# Arabidopsis thaliana chs5 mutant seedlings inoculated with Actinacidiphila cocklensis versus mock inoculation

Seeds of the Arabidopsis thaliana chs5 mutant, which carries a defect in the plastid MEP pathway enzyme 1-deoxy-D-xylulose 5-phosphate synthase and is impaired in isoprenoid, phenylpropanoid and lipid synthesis, were inoculated with Actinacidiphila cocklensis DSM 42063 or mock-inoculated. Whole seedlings were analysed after 24 days in vitro; in this mutant, unlike the wild type, the bacterium affects plant growth.

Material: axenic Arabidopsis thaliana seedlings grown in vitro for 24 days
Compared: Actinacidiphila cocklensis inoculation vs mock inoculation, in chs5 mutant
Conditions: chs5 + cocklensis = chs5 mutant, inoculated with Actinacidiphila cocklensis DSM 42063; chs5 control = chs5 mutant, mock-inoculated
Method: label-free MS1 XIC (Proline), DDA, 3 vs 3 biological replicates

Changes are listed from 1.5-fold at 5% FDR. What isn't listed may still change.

Of 2345 proteins compared, 1 was higher and 4 lower in “chs5 + cocklensis” than in “chs5 control”.

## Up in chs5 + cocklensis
PER71 – Peroxidase 71 — 1.8x, 3/3 agree

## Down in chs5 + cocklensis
At1g09500 – NAD(P)-binding Rossmann-fold superfamily protein — 8.1x, 2/2 agree
LTP1 – Non-specific lipid-transfer protein 1 — 2.3x, 3/3 agree
FKBP13 – Peptidyl-prolyl cis-trans isomerase FKBP13, chloroplastic — 1.8x, 3/3 agree
GRXC2 – Glutaredoxin-C2 — 1.7x, 3/3 agree

The strongest change is an eight-fold drop in the Rossmann-fold oxidoreductase At1g09500, alongside smaller decreases in lipid-transfer protein 1, chloroplast FKBP13 and glutaredoxin C2, while peroxidase 71 rises. Inoculation with A. bryophytorum moves the mutant in a similar direction.